# Yersinia pestis gor, Glutathione reductase

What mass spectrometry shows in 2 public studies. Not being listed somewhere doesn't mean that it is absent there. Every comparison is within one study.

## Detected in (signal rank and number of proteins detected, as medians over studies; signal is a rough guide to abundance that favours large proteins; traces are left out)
cultured cells	#520 of 1600 (1 study)
flea proventriculus (Yersinia pestis with Xenopsylla cheopis)	#490 of 1300 (1 study)

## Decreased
Yersinia pestis KIM10+ grown in LB broth at 37 °C to mid-exponential phase; hdfR deletion vs wild type, grown at 37 °C: 1.7x (n=5)